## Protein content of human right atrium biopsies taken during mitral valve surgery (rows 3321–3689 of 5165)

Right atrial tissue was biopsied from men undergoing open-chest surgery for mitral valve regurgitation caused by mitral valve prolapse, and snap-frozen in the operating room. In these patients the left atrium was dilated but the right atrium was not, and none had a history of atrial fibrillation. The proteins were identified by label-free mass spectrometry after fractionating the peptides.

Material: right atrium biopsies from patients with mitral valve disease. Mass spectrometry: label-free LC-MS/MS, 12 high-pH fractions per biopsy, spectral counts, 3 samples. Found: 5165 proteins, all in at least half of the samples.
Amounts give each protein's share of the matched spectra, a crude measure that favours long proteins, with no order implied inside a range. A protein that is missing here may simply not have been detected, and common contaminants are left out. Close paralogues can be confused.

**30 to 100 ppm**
Gene	Name
AGO3	Protein argonaute-3
ARHGEF11	Rho guanine nucleotide exchange factor 11
CARD19	Caspase recruitment domain-containing protein 19
CERT1	Ceramide transfer protein
CHMP7	Charged multivesicular body protein 7
CNOT1	CCR4-NOT transcription complex subunit 1
COG5	Conserved oligomeric Golgi complex subunit 5
DCTPP1	dCTP pyrophosphatase 1
DHRS7C	Dehydrogenase/reductase SDR family member 7C
DHX29	ATP-dependent RNA helicase DHX29
GALE	UDP-glucose 4-epimerase
GNAQ	Guanine nucleotide-binding protein G(q) subunit alpha
GPC4	Glypican-4
GSK3A	Glycogen synthase kinase-3 alpha
KIAA1217	Sickle tail protein homolog
LANCL2	LanC-like protein 2
MMS19	MMS19 nucleotide excision repair protein homolog
MOB1A	MOB kinase activator 1A
MRPL23	Large ribosomal subunit protein uL23m
NUDT2	Bis(5'-nucleosyl)-tetraphosphatase [asymmetrical]
OXR1	Oxidation resistance protein 1
PIP5K1C	Phosphatidylinositol 4-phosphate 5-kinase type-1 gamma
PLCL2	Inactive phospholipase C-like protein 2
PON2	Serum paraoxonase/arylesterase 2
RAB4A	Ras-related protein Rab-4A
RAB5C	Ras-related protein Rab-5C
RBFOX1	RNA binding protein fox-1 homolog 1
RBM39	RNA-binding protein 39
RCN2	Reticulocalbin-2
SMYD5	Protein-lysine N-trimethyltransferase SMYD5
SRXN1	Sulfiredoxin-1
SSR4	Translocon-associated protein subunit delta
STRN4	Striatin-4
TRAPPC12	Trafficking protein particle complex subunit 12
UBE2F	NEDD8-conjugating enzyme UBE2F
UNC45A	Protein unc-45 homolog A
VCPIP1	Deubiquitinating protein VCPIP1
VPS51	Vacuolar protein sorting-associated protein 51 homolog

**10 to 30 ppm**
Symbol	Protein
AACS	Acetoacetyl-CoA synthetase
ABCB10	ATP-binding cassette sub-family B member 10, mitochondrial
ABCC1	Multidrug resistance-associated protein 1
ABCF2	ATP-binding cassette sub-family F member 2
ABRACL	Costars family protein ABRACL
ACBD5	Acyl-CoA-binding domain-containing protein 5
ACTL6A	Actin-like protein 6A
ACYP1	Acylphosphatase-1
ADAMTSL2	ADAMTS-like protein 2
ADAR	Double-stranded RNA-specific adenosine deaminase
ADD2	Beta-adducin
ADIPOQ	Adiponectin
ADSS2	Adenylosuccinate synthetase isozyme 2
AGPAT1	1-acyl-sn-glycerol-3-phosphate acyltransferase alpha
AKAP11	A-kinase anchor protein 11
AKAP7	A-kinase anchor protein 7 isoform gamma
ALKBH7	Alpha-ketoglutarate-dependent dioxygenase alkB homolog 7, mitochondrial
AMDHD2	N-acetylglucosamine-6-phosphate deacetylase
ANKRD11	Ankyrin repeat domain-containing protein 11
ANKRD17	Ankyrin repeat domain-containing protein 17
ANKS1A	Ankyrin repeat and SAM domain-containing protein 1A
AP1M1	AP-1 complex subunit mu-1
AP2S1	AP-2 complex subunit sigma
AP3S1	AP-3 complex subunit sigma-1
APC2	Adenomatous polyposis coli protein 2
ARF4	ADP-ribosylation factor 4
ARL15	ADP-ribosylation factor-like protein 15
ASPA	Aspartoacylase
ASPSCR1	Tether containing UBX domain for GLUT4
ATG7	Ubiquitin-like modifier-activating enzyme ATG7
ATP6V0D1	V-type proton ATPase subunit d 1
ATP6V1G2	V-type proton ATPase subunit G 2
ATPAF2	ATP synthase mitochondrial F1 complex assembly factor 2
BAD	Bcl2-associated agonist of cell death
BCAS2	Pre-mRNA-splicing factor SPF27
BCCIP	BRCA2 and CDKN1A-interacting protein
BOLA1	BolA-like protein 1
C11orf68	UPF0696 protein C11orf68
C19orf25	UPF0449 protein C19orf25
C2orf88	Small membrane A-kinase anchor protein
C4B	Complement C4-B
CA13	Carbonic anhydrase 13
CAB39L	Calcium-binding protein 39-like
CACNB2	Voltage-dependent L-type calcium channel subunit beta-2
CAD	Multifunctional protein CAD
CADM1	Cell adhesion molecule 1
CBFB	Core-binding factor subunit beta
CCDC25	Coiled-coil domain-containing protein 25
CD5L	CD5 antigen-like
CD81	CD81 antigen
CDC37L1	Hsp90 co-chaperone Cdc37-like 1
CDC73	Parafibromin
CDK4	Cyclin-dependent kinase 4
CDKN2C	Cyclin-dependent kinase 4 inhibitor C
CFHR2	Complement factor H-related protein 2
CGNL1	Cingulin-like protein 1
CLCN3	H(+)/Cl(-) exchange transporter 3
CLIC6	Chloride intracellular channel protein 6
CLIP2	CAP-Gly domain-containing linker protein 2
CLPTM1	Putative lipid scramblase CLPTM1
CMA1	Chymase
CMTR1	Cap-specific mRNA (nucleoside-2'-O-)-methyltransferase 1
CNPY4	Protein canopy homolog 4
CNTFR	Ciliary neurotrophic factor receptor subunit alpha
COA7	Cytochrome c oxidase assembly factor 7
COG4	Conserved oligomeric Golgi complex subunit 4
COG6	Conserved oligomeric Golgi complex subunit 6
COL4A1	Collagen alpha-1(IV) chain
COMMD8	COMM domain-containing protein 8
CORO2B	Coronin-2B
CPN1	Carboxypeptidase N catalytic chain
CTF1	Cardiotrophin-1
CTPS1	CTP synthase 1
CTPS2	CTP synthase 2
CXADR	Coxsackievirus and adenovirus receptor
CYB5B	Cytochrome b5 type B
CYBB	NADPH oxidase 2
DCAF7	DDB1- and CUL4-associated factor 7
DCAKD	Dephospho-CoA kinase domain-containing protein
DCUN1D2	DCN1-like protein 2
DERA	Deoxyribose-phosphate aldolase
DHCR7	7-dehydrocholesterol reductase
DHRS1	Dehydrogenase/reductase SDR family member 1
DHRS7B	Dehydrogenase/reductase SDR family member 7B
DNAH7	Dynein axonemal heavy chain 7
DNAJC30	DnaJ homolog subfamily C member 30, mitochondrial
DOCK1	Dedicator of cytokinesis protein 1
DR1	Protein Dr1
DRG1	Developmentally-regulated GTP-binding protein 1
EIF2B1	Translation initiation factor eIF2B subunit alpha
EIF2B2	Translation initiation factor eIF2B subunit beta
EIF2B4	Translation initiation factor eIF2B subunit delta
EIF4G3	Eukaryotic translation initiation factor 4 gamma 3
ELAC2	Zinc phosphodiesterase ELAC protein 2
ELMOD2	ELMO domain-containing protein 2
ELN	Elastin
ELP3	Elongator complex protein 3
EML3	Echinoderm microtubule-associated protein-like 3
ENOPH1	Enolase-phosphatase E1
ENTPD1	Ectonucleoside triphosphate diphosphohydrolase 1
ERBB2	Receptor tyrosine-protein kinase erbB-2
F11R	Junctional adhesion molecule A
F13B	Coagulation factor XIII B chain
FAF2	FAS-associated factor 2
FAM120B	Constitutive coactivator of peroxisome proliferator-activated receptor gamma
FAM98C	Protein FAM98C
FCGR3A	Low affinity immunoglobulin gamma Fc region receptor III-A
FDX2	Ferredoxin-2, mitochondrial
FILIP1L	Filamin A-interacting protein 1-like
FMNL3	Formin-like protein 3
FRMD8	FERM domain-containing protein 8
FUCA1	Tissue alpha-L-fucosidase
GATD1	Glutamine amidotransferase-like class 1 domain-containing protein 1
GBP2	Guanylate-binding protein 2
GBP4	Guanylate-binding protein 4
GET4	Golgi to ER traffic protein 4 homolog
GGA1	ADP-ribosylation factor-binding protein GGA1
GGH	Gamma-glutamyl hydrolase
GGT1	Glutathione hydrolase 1 proenzyme
GHDC	GH3 domain-containing protein
GLA	Alpha-galactosidase A
GMFG	Glia maturation factor gamma
GNL1	Guanine nucleotide-binding protein-like 1
GNPAT	Dihydroxyacetone phosphate acyltransferase
GOLGA1	Golgin subfamily A member 1
GON7	EKC/KEOPS complex subunit GON7
GPC6	Glypican-6
GPCPD1	Glycerophosphocholine phosphodiesterase GPCPD1
GPLD1	Phosphatidylinositol-glycan-specific phospholipase D
GTPBP10	GTP-binding protein 10
GUK1	Guanylate kinase
GUSB	Beta-glucuronidase
H2AC4	Histone H2A type 1-B/E
H2AC7	Histone H2A type 1-D
HDGFL3	Hepatoma-derived growth factor-related protein 3
HLA-DRA	HLA class II histocompatibility antigen, DR alpha chain
HPR	Haptoglobin-related protein
HSDL1	Inactive hydroxysteroid dehydrogenase-like protein 1
HYI	Putative hydroxypyruvate isomerase
HYPK	Huntingtin-interacting protein K
IDI1	Isopentenyl-diphosphate Delta-isomerase 1
IGHV1-69D/IGHV1-69	Immunoglobulin heavy variable 1-69D
IGHV3-72	Immunoglobulin heavy variable 3-72
IGHV3-74	Immunoglobulin heavy variable 3-74
IGKV1-8	Immunoglobulin kappa variable 1-8
IGKV2-30	Immunoglobulin kappa variable 2-30
IGKV2D-29	Immunoglobulin kappa variable 2D-29
IGKV3D-11	Immunoglobulin kappa variable 3D-11
IGLV2-14	Immunoglobulin lambda variable 2-14
IGLV3-19	Immunoglobulin lambda variable 3-19
IQSEC1	IQ motif and SEC7 domain-containing protein 1
IRAG1	Inositol 1,4,5-triphosphate receptor associated 1
IRF6	Interferon regulatory factor 6
ITPA	Inosine triphosphate pyrophosphatase
JCAD	Junctional cadherin 5-associated protein
KDM3B	Lysine-specific demethylase 3B
LAMP1	Lysosome-associated membrane glycoprotein 1
LAMTOR3	Ragulator complex protein LAMTOR3
LAMTOR5	Ragulator complex protein LAMTOR5
LIN7C	Protein lin-7 homolog C
LSM8	U6 snRNA-associated Sm-like protein LSm8
LUC7L3	Luc7-like protein 3
LYRM2	LYR motif-containing protein 2
MARCHF5	E3 ubiquitin-protein ligase MARCHF5
MARK3	MAP/microtubule affinity-regulating kinase 3
MCRIP1	Mapk-regulated corepressor-interacting protein 1
MGST3	Glutathione S-transferase 3, mitochondrial
MMGT1	ER membrane protein complex subunit 5
MPP7	MAGUK p55 subfamily member 7
MPRIP	Myosin phosphatase Rho-interacting protein
MPV17	Mitochondrial inner membrane protein Mpv17
MPZ	Myelin protein P0
MRAS	Ras-related protein M-Ras
MRC1	Macrophage mannose receptor 1
MRPL35	Large ribosomal subunit protein bL35m
MRPL52	Large ribosomal subunit protein mL52
MRPL57	Large ribosomal subunit protein mL63
MTFMT	Methionyl-tRNA formyltransferase, mitochondrial
MTHFD2L	Bifunctional methylenetetrahydrofolate dehydrogenase/cyclohydrolase 2, mitochondrial
MTHFR	Methylenetetrahydrofolate reductase (NADPH)
MTUS1	Microtubule-associated tumor suppressor 1
MVK	Mevalonate kinase
NCKIPSD	NCK-interacting protein with SH3 domain
NEDD4L	E3 ubiquitin-protein ligase NEDD4-like
NKX2-5	Homeobox protein Nkx-2.5
NMD3	60S ribosomal export protein NMD3
NMT1	Glycylpeptide N-tetradecanoyltransferase 1
NOSTRIN	Nostrin
NTPCR	Cancer-related nucleoside-triphosphatase
NUBP2	Cytosolic Fe-S cluster assembly factor NUBP2
NUDT3	Diphosphoinositol polyphosphate phosphohydrolase 1
NUP133	Nuclear pore complex protein Nup133
NUP153	Nuclear pore complex protein Nup153
NUP58	Nucleoporin p58/p45
OCRL	Inositol polyphosphate 5-phosphatase OCRL
OSBPL9	Oxysterol-binding protein-related protein 9
OTUD4	OTU domain-containing protein 4
OTUD6B	Deubiquitinase OTUD6B
OXLD1	Oxidoreductase-like domain-containing protein 1
PARVB	Beta-parvin
PDE4D	3',5'-cyclic-AMP phosphodiesterase 4D
PDLIM2	PDZ and LIM domain protein 2
PLEKHA6	Pleckstrin homology domain-containing family A member 6
PLEKHO2	Pleckstrin homology domain-containing family O member 2
PLOD1	Procollagen-lysine,2-oxoglutarate 5-dioxygenase 1
PLOD3	Multifunctional procollagen lysine hydroxylase and glycosyltransferase LH3
PNP	Purine nucleoside phosphorylase
PNPLA6	Patatin-like phospholipase domain-containing protein 6
PNPLA8	Calcium-independent phospholipase A2-gamma
POF1B	Protein POF1B
POLDIP3	Polymerase delta-interacting protein 3
POLR2A	DNA-directed RNA polymerase II subunit RPB1
POLR2L	DNA-directed RNA polymerases I, II, and III subunit RPABC5
PPP1R3D	Protein phosphatase 1 regulatory subunit 3D
PPP4R1	Serine/threonine-protein phosphatase 4 regulatory subunit 1
PRPF3	U4/U6 small nuclear ribonucleoprotein Prp3
PSME3	Proteasome activator complex subunit 3
PSPH	Phosphoserine phosphatase
PUM2	Pumilio homolog 2
PYM1	Partner of Y14 and mago
Q6ZSR9	Uncharacterized protein FLJ45252
QTRT1	Queuine tRNA-ribosyltransferase catalytic subunit 1
RAB8A	Ras-related protein Rab-8A
RAB9A	Ras-related protein Rab-9A
RABGEF1	Rab5 GDP/GTP exchange factor
RAPH1	Ras-associated and pleckstrin homology domains-containing protein 1
RARS2	Probable arginine--tRNA ligase, mitochondrial
RASA1	Ras GTPase-activating protein 1
RBBP4	Histone-binding protein RBBP4
RBMS1	RNA-binding motif, single-stranded-interacting protein 1
RBP7	Retinoid-binding protein 7
RBPMS2	RNA-binding protein with multiple splicing 2
RBSN	Rabenosyn-5
RBX1	E3 ubiquitin-protein ligase RBX1
RCN3	Reticulocalbin-3
RELCH	RAB11-binding protein RELCH
RETN	Resistin
RETSAT	All-trans-retinol 13,14-reductase
RFK	Riboflavin kinase
RING1	E3 ubiquitin-protein ligase RING1
RIPOR1	Rho family-interacting cell polarization regulator 1
RNF20	E3 ubiquitin-protein ligase BRE1A
RPE	Ribulose-phosphate 3-epimerase
RPL26L1	Ribosomal protein uL24-like
RPLP1	Large ribosomal subunit protein P1
RPS27L	Ribosomal protein eS27-like
RPS6KA5	Ribosomal protein S6 kinase alpha-5
RRM2B	Ribonucleoside-diphosphate reductase subunit M2 B
SAP18	Histone deacetylase complex subunit SAP18
SCG2	Secretogranin-2
SCYL2	SCY1-like protein 2
SDHAF3	Succinate dehydrogenase assembly factor 3, mitochondrial
SEC24D	Protein transport protein Sec24D
SEL1L	Protein sel-1 homolog 1
SEPHS1	Selenide, water dikinase 1
SERF2	Small EDRK-rich factor 2
SERPINH1	Serpin H1
SF3B5	Splicing factor 3B subunit 5
SFXN4	Sideroflexin-4
SGPL1	Sphingosine-1-phosphate lyase 1
SHBG	Sex hormone-binding globulin
SHMT1	Serine hydroxymethyltransferase, cytosolic
SIL1	Nucleotide exchange factor SIL1
SKIC8	Superkiller complex protein 8
SLAIN2	SLAIN motif-containing protein 2
SLC25A22	Mitochondrial glutamate carrier 1
SLC25A42	Mitochondrial coenzyme A transporter SLC25A42
SLC27A4	Long-chain fatty acid transport protein 4
SLC2A4	Solute carrier family 2, facilitated glucose transporter member 4
SLC9A1	Sodium/hydrogen exchanger 1
SMU1	WD40 repeat-containing protein SMU1
SNAPIN	SNARE-associated protein Snapin
SNX18	Sorting nexin-18
SORT1	Sortilin
SRSF9	Serine/arginine-rich splicing factor 9
STK10	Serine/threonine-protein kinase 10
STK33	Serine/threonine-protein kinase 33
STRIP2	Striatin-interacting protein 2
STX8	Syntaxin-8
SUMO3	Small ubiquitin-related modifier 3
SYMPK	Symplekin
TAB1	TGF-beta-activated kinase 1 and MAP3K7-binding protein 1
TASOR2	Protein TASOR 2
TBC1D24	TBC1 domain family member 24
TBCD	Tubulin-specific chaperone D
TBL1XR1	F-box-like/WD repeat-containing protein TBL1XR1
TBX20	T-box transcription factor TBX20
TERF2IP	Telomeric repeat-binding factor 2-interacting protein 1
TIMP2	Metalloproteinase inhibitor 2
TM9SF3	Transmembrane 9 superfamily member 3
TMED2	Transmembrane emp24 domain-containing protein 2
TMED4	Transmembrane emp24 domain-containing protein 4
TMEM11	Transmembrane protein 11, mitochondrial
TMEM119	Transmembrane protein 119
TMEM120A	Transmembrane protein 120A
TOMM5	Mitochondrial import receptor subunit TOM5 homolog
TPD52L1	Tumor protein D53
TRAPPC3	Trafficking protein particle complex subunit 3
TRAPPC6B	Trafficking protein particle complex subunit 6B
TRIAP1	TP53-regulated inhibitor of apoptosis 1
TRIM47	E3 ubiquitin-protein ligase TRIM47
TRIR	Telomerase RNA component interacting RNase
TTC7B	Tetratricopeptide repeat protein 7B
TTLL12	Tubulin--tyrosine ligase-like protein 12
TUBB2B	Tubulin beta-2B chain
U2SURP	U2 snRNP-associated SURP motif-containing protein
UBE2D3	Ubiquitin-conjugating enzyme E2 D3
UBE4A	Ubiquitin conjugation factor E4 A
UBLCP1	Ubiquitin-like domain-containing CTD phosphatase 1
UBQLN4	Ubiquilin-4
UBR1	E3 ubiquitin-protein ligase UBR1
UCKL1	Uridine-cytidine kinase-like 1
ULK3	Serine/threonine-protein kinase ULK3
UNG	Uracil-DNA glycosylase
USE1	Vesicle transport protein USE1
VAMP2	Vesicle-associated membrane protein 2
VARS2	Valine--tRNA ligase, mitochondrial
VPS33B	Vacuolar protein sorting-associated protein 33B
VPS37B	Vacuolar protein sorting-associated protein 37B
VPS41	Vacuolar protein sorting-associated protein 41 homolog
VPS50	Syndetin
VPS52	Vacuolar protein sorting-associated protein 52 homolog
VTI1A	Vesicle transport through interaction with t-SNAREs homolog 1A
WASH2P	WAS protein family homolog 2
WASHC3	WASH complex subunit 3
WASHC4	WASH complex subunit 4
WASL	Actin nucleation-promoting factor WASL
WDR48	WD repeat-containing protein 48
ZC3H4	Zinc finger CCCH domain-containing protein 4
ZFPL1	Zinc finger protein-like 1
ZRANB2	Zinc finger Ran-binding domain-containing protein 2